**SAOUHSC_00540 (dNK domain-containing protein), Staphylococcus aureus**

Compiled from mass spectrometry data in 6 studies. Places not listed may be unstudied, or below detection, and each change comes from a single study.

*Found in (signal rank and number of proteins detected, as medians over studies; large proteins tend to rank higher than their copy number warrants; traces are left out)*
  cultured cells [rank 960 of 1500 (5 studies, 790 to 970)]

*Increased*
  monensin-resistant mutant 3 vs susceptible parent strain — Staphylococcus aureus USA300 JE2 strains grown in Mueller-Hinton broth — 1.5-fold (n=2)
  monensin-resistant mutant 4 vs susceptible parent strain — Staphylococcus aureus USA300 JE2 strains grown in Mueller-Hinton broth — 1.4-fold (n=2)

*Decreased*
  A549 cell infection environment vs TSB medium — ciprofloxacin-sensitive Staphylococcus aureus (strain NCTC 8325 background) — 1.5-fold (n=3)

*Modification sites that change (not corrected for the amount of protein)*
  Y46 phosphorylation (Q2G0M0): acidic pH 5.5 vs pH 7.4, wild type — Staphylococcus aureus NCTC 8325 cells — 2.4-fold higher (n=4)